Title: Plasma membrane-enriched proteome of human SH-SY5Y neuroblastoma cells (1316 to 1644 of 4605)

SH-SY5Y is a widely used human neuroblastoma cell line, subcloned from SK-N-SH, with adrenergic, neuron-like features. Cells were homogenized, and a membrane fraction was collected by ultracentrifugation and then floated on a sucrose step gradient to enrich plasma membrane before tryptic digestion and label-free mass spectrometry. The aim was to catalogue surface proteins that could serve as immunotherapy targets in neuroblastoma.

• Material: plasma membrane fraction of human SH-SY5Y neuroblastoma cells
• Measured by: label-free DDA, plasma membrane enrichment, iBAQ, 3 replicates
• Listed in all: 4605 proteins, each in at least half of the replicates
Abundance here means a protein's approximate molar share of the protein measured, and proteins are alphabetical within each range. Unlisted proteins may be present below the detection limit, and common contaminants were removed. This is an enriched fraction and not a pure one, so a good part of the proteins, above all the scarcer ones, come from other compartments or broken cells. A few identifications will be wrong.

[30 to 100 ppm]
symbol,annotated_in
ABCA3,endosome and multivesicular body membrane
ABCD3,peroxisome
ACAD9,mitochondrion
ACAT2,cytoplasm and cytosol
ACOT7,cytoplasm and cytosol
ACOX1,peroxisome
ACTL6A,nucleus
ACVR1,membrane
ADGRE5,cell membrane and secreted
AFG3L2,mitochondrion
AGTRAP,endoplasmic reticulum and Golgi
AIDA,
AIP,cytoplasm
ALDH2,mitochondrion
ALG2,endoplasmic reticulum
ALG8,endoplasmic reticulum
ANTXR2,cell membrane and endoplasmic reticulum
AP1G1,Golgi and cytoplasmic vesicle
ARFRP1,Golgi
ARL15,
ARMCX3,mitochondrion and cytoplasm
ARPC2,cytoplasm and cytoskeleton
ASPH,endoplasmic reticulum and sarcoplasmic reticulum membrane
ATIC,cytoplasm and cytosol
ATP2C1,Golgi
ATP6AP2,endoplasmic reticulum and lysosome
ATP6V1G2,melanosome and cytoplasmic vesicle
BAK1,mitochondrion
BCAT1,cytoplasm
BCL2,mitochondrion and nucleus
BCL2L13,mitochondrion and nucleus
BLOC1S1,mitochondrion and cytoplasm
BLOC1S2,cytoplasm and cytoskeleton
BLVRA,cytoplasm and cytosol
BNIP1,endoplasmic reticulum and mitochondrion
BORCS6,lysosome
BTN2A1,membrane
C12orf57,cytoplasm
C2CD5,cytoplasmic vesicle membrane and cytoplasm
CAPNS1,cytoplasm and cell membrane
CAPZA2,
CBX3,nucleus
CD320,cell membrane
CHTOP,nucleus and nucleolus
CKAP5,cytoplasm and cytoskeleton
CKS1B,
CLIC4,cytoplasm and cytoskeleton
CLPB,mitochondrion
CLPTM1L,endoplasmic reticulum
CNRIP1,
COA1,mitochondrion
COLGALT1,endoplasmic reticulum
COPA,cytoplasm and Golgi
COPB1,cytoplasm and Golgi
COX17,mitochondrion and cytoplasm
CPVL,
CRELD1,membrane
CRELD2,endoplasmic reticulum
CRMP1,cytoplasm and cytoskeleton
CRTAP,secreted and extracellular space
CSPG4,cell membrane and apical cell membrane
CTPS1,cytoplasm and cytosol
CYBRD1,cell membrane and apical cell membrane
CYRIB,membrane and mitochondrion
DAG1,secreted and extracellular space
DBNL,cytoplasm and cytoskeleton
DHX15,nucleus and nucleolus
DMAC1,mitochondrion
DNAJA2,membrane
DNAJC10,endoplasmic reticulum
DNM1L,cytoplasm and cytosol
DPP7,lysosome and cytoplasmic vesicle
DSTN,
ECHS1,mitochondrion
EEF1E1,cytoplasm and cytosol
EIF2S2,cytoplasm and cytosol
EIF3A,cytoplasm
EIF3B,cytoplasm and stress granule
EIF3C/EIF3CL,cytoplasm
EIF3D,cytoplasm
EIF3G,cytoplasm and nucleus
EIF3H,cytoplasm
EIF3K,nucleus and cytoplasm
EIF3L,cytoplasm
EIF3M,cytoplasm
EIF4H,cytoplasm and perinuclear region
ELAVL3,
EMC4,endoplasmic reticulum
EML4,cytoplasm and cytoskeleton
ENAH,cytoplasm and cytoskeleton
EPB41L1,cytoplasm and cytoskeleton
FAIM2,cell membrane and membrane raft
FAM136A,
FAM174A,membrane
FAM20B,Golgi
FAR1,peroxisome
FARSA,cytoplasm
FH,mitochondrion and cytoplasm
FIBP,nucleus and endomembrane system
FKBP14,endoplasmic reticulum
G6PC3,endoplasmic reticulum
GARS1,cytoplasm and cell projection
GDPD1,cytoplasm and membrane
GFRA2,cell membrane
GLA,lysosome
GNPDA1,cytoplasm
GOLM2,membrane
GOLT1B,Golgi
GPI,cytoplasm and secreted
GPR89B/GPR89A,Golgi
GSTK1,peroxisome
GULP1,cytoplasm
H1-4,nucleus and chromosome
HACD2,endoplasmic reticulum
HARS1,cytoplasm
HDAC2,nucleus and cytoplasm
HEXA,lysosome
HK1,mitochondrion and cytoplasm
HMGB3,nucleus and chromosome
HMGN1,nucleus and cytoplasm
HNRNPDL,nucleus and cytoplasm
HPRT1,cytoplasm
HS6ST2,membrane
HSDL1,mitochondrion
HSPA13,microsome and endoplasmic reticulum
HVCN1,cell membrane and apical cell membrane
HYPK,nucleus and cytoplasm
IGF2,secreted
INPP5A,cell membrane and cell projection
ITGA4,membrane
ITM2B,Golgi and cell membrane
ITPR1,endoplasmic reticulum and cytoplasmic vesicle
JTB,membrane and mitochondrion
KDELR1,Golgi and cytoplasmic vesicle
KPNA2,cytoplasm and nucleus
L1CAM,cell membrane and cell projection
LAMC1,secreted and extracellular space
LAPTM4B,endomembrane system and late endosome membrane
LARS1,cytoplasm
LEPROT,Golgi and endosome membrane
LGMN,lysosome
LIPA,lysosome
LMAN2L,endoplasmic reticulum and Golgi
LNPEP,cell membrane and secreted
LRRC1,cytoplasm and membrane
LRRC8C,cell membrane and endoplasmic reticulum
LSM2,nucleus
MAGED2,
MAN2B1,lysosome
MANBAL,membrane
MAP2K2,cytoplasm and membrane
MAP4K4,cytoplasm
MARCHF5,mitochondrion and endoplasmic reticulum
MARS1,cytoplasm and cytosol
MEAK7,membrane and cytoplasm
MFGE8,membrane and secreted
MFSD12,melanosome membrane and lysosome
MIA3,endoplasmic reticulum
MINPP1,endoplasmic reticulum and secreted
MPC2,mitochondrion
MRPL49,mitochondrion
MTX1,membrane and mitochondrion
MUC19,secreted
MYL3/MYL1,
NAPG,membrane and Golgi
NASP,cytoplasm and nucleus
NAT14,membrane
NCSTN,membrane and cytoplasmic vesicle membrane
NDFIP1,endosome membrane and Golgi
NDUFA10,mitochondrion
NDUFA12,mitochondrion
NDUFA6,mitochondrion
NDUFAF2,mitochondrion
NDUFAF3,nucleus and mitochondrion
NDUFAF4,mitochondrion and membrane
NDUFB9,mitochondrion
NDUFC2/NDUFC2-KCTD14,mitochondrion
NDUFV2,mitochondrion
NECTIN3,cell membrane and postsynaptic cell membrane
NEGR1,cell membrane
NFXL1,membrane
NHERF2,endomembrane system and nucleus
NOP56,nucleus and nucleolus
NOTCH2,cell membrane and nucleus
NPC1,late endosome membrane and lysosome
NPEPPS,cytoplasm and cytosol
NPTN,cell membrane and postsynaptic density
NRAS,cell membrane and Golgi
NUDT21,nucleus and cytoplasm
NUMA1,nucleus and nucleoplasm
NUP205,nucleus and nuclear pore complex
NUP62,nucleus and nuclear pore complex
NUP93,nucleus and nuclear pore complex
OAT,mitochondrion
OSTM1,lysosome
OXA1L,mitochondrion
PAK2,cytoplasm and nucleus
PALM3,cytoplasm and cell membrane
PCOLCE,secreted
PDCD10,cytoplasm and Golgi
PFKP,cytoplasm
PFN2,cytoplasm and cytoskeleton
PIGK,endoplasmic reticulum
PIGS,endoplasmic reticulum
PLSCR3,mitochondrion and nucleus
PLXNA1,cell membrane
PNP,cytoplasm
PODXL,apical cell membrane and cell projection
POGLUT1,endoplasmic reticulum
PRKAG1,
PRKRA,cytoplasm and perinuclear region
PRPF8,nucleus
PRRT4,membrane
PSAT1,
PSMB7,cytoplasm and nucleus
PSMC1,cytoplasm and nucleus
PSMC3,cytoplasm and nucleus
PSMD1,
PSMD12,
PSMD13,
PSMD14,
PSMD2,
PSMD3,
PSMD6,
PSME1,
PTDSS1,endoplasmic reticulum
PTDSS2,endoplasmic reticulum
PTPRA,cell membrane and cell junction
PTPRG,membrane
PYCR1,mitochondrion
RAB33A,cell membrane
RAB5A,cell membrane and early endosome membrane
RABAC1,cell membrane and cytoplasm
RABL3,
RBX1,cytoplasm and nucleus
RCC2,nucleus and nucleolus
RDX,cell membrane and cytoplasm
RECK,cell membrane
RET,cell membrane and endosome membrane
RETREG3,endoplasmic reticulum
RFC3,nucleus
RNF5,cell membrane and mitochondrion
RNPS1,nucleus and cytoplasm
RPA2,nucleus and pml body
RRAGC,cytoplasm and nucleus
RRBP1,endoplasmic reticulum
RTRAF,nucleus and cytoplasm
RUSF1,membrane
SAR1A,endoplasmic reticulum and Golgi
SCAMP5,cell membrane and Golgi
SCARB1,cell membrane and membrane
SCD5,endoplasmic reticulum
SCFD1,cytoplasm and endoplasmic reticulum
SEC23B,cytoplasmic vesicle and copii-coated vesicle membrane
SEL1L,endoplasmic reticulum
SELENOS,endoplasmic reticulum and cytoplasm
SEPTIN11,cytoplasm and cytoskeleton
SF3B1,nucleus
SF3B3,nucleus
SF3B6,nucleus
SFT2D3,membrane
SLC16A2,cell membrane and apical cell membrane
SLC17A5,basolateral cell membrane and cytoplasmic vesicle
SLC25A25,mitochondrion
SLC27A4,endoplasmic reticulum
SLC35B4,endoplasmic reticulum
SLC37A3,endoplasmic reticulum and lysosome
SLC38A7,lysosome and cell projection
SLC4A8,apical cell membrane and basolateral cell membrane
SLC5A3,apical cell membrane and basolateral cell membrane
SLC7A2,cell membrane
SMN1,nucleus and gem
SNRNP40,nucleus
SNRPC,nucleus
SNRPD2,cytoplasm and cytosol
SNRPD3,cytoplasm and cytosol
SNRPE,cytoplasm and cytosol
SNX27,early endosome membrane and cytoplasm
SORD,mitochondrion and cell projection
SPRYD7,
SQSTM1,cytoplasmic vesicle and autophagosome
SRSF1,cytoplasm and nucleus
SRSF4,nucleus
SRSF9,nucleus
SSB,nucleus
STARD3,late endosome membrane
STAU1,cytoplasm and rough endoplasmic reticulum
STIM1,cell membrane and endoplasmic reticulum
STRAP,cytoplasm and nucleus
STUB1,cytoplasm and nucleus
STX5,endoplasmic reticulum and Golgi
SUMF2,endoplasmic reticulum
SURF1,mitochondrion
SYNGR3,cytoplasmic vesicle and secretory vesicle
TALDO1,nucleus and cytoplasm
TBCB,cytoplasm and cytoskeleton
TEX264,endoplasmic reticulum and cytoplasmic vesicle
TFPI2,secreted
TIMM10,mitochondrion
TIMM8A,mitochondrion
TIMMDC1,mitochondrion
TM9SF1,lysosome and cytoplasmic vesicle
TMEFF1,cell membrane
TMEM104,membrane
TMEM108,membrane and postsynaptic density
TMEM175,endosome membrane and lysosome
TMEM179B,membrane
TMEM41B,endoplasmic reticulum and endomembrane system
TMOD1,cytoplasm and cytoskeleton
TMUB1,membrane and postsynaptic cell membrane
TMX2,endoplasmic reticulum and mitochondrion
TMX4,nucleus and endoplasmic reticulum
TNPO1,cytoplasm and nucleus
TOP1,nucleus and nucleolus
TPM2,cytoplasm and cytoskeleton
TRIM25,cytoplasm and stress granule
TRMT112,nucleus and nucleoplasm
TSN,cytoplasm and nucleus
TXNDC17,cytoplasm
UBA5,cytoplasm and nucleus
UBAC2,endoplasmic reticulum
UNC5B,cell membrane and membrane raft
UQCC6,mitochondrion
VMA12,cytoplasmic vesicle and copi-coated vesicle membrane
VPS28,cell membrane and late endosome membrane
VTA1,cytoplasm and endosome membrane
XXYLT1,endoplasmic reticulum
YME1L1,mitochondrion
ZDHHC5,cell membrane and synapse